**Bacillus subtilis purK N5-carboxyaminoimidazole ribonucleotide synthase**

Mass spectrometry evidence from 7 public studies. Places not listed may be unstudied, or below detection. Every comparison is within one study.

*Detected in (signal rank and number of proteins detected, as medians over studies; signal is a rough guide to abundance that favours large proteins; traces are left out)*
- pellicle biofilm [rank 450 of 2500 (1 study)]
- spores and germinating cells [rank 830 of 1500 (1 study)]
- cultured cells [rank 920 of 1700 (4 studies, 490 to 1200)]
- spores [rank 1000 of 1800 (1 study)]

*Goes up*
- 60 min at 54 °C vs before heat shock, ymcA deletion — Bacillus subtilis cultures grown in LB medium at 37 °C — 2.1-fold (n=3)
- transition phase vs late exponential phase, ymcA deletion — Bacillus subtilis 168 cells grown in LB — quantified only in ΔymcA transition (n=4)
- 20 h vs 8 h of biofilm growth — pellicle biofilm of Bacillus subtilis NCIB 3610 — 2-fold (n=3)